Fatty acid composition of plasma from northern elephant seal pups late in the post-weaning fast

Northern elephant seal pups fast for two to three months after weaning and rely increasingly on fat from their blubber. Plasma was collected six to seven weeks into the fast, before an intravenous insulin tolerance test. Fatty acids were measured by gas chromatography-mass spectrometry.

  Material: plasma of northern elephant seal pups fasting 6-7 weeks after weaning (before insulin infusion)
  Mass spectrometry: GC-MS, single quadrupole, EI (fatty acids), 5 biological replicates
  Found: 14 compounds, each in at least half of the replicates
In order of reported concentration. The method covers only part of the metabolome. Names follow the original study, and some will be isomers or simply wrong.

  Oleic acid
  Palmitic acid
  Stearic acid
  Docosahexaenoic acid
  FA 16:1
  FA 20:1
  FA 18:1
  Arachidonic acid
  FA 20:5
  Linoleic acid
  FA 17:0
  FA 22:5
  FA 18:3
  FA 20:3

Oleic, palmitic and stearic acids are the main fatty acids. Docosahexaenoic acid ranks fourth, well above linoleic acid, reflecting the marine origin of the pups' stored fat.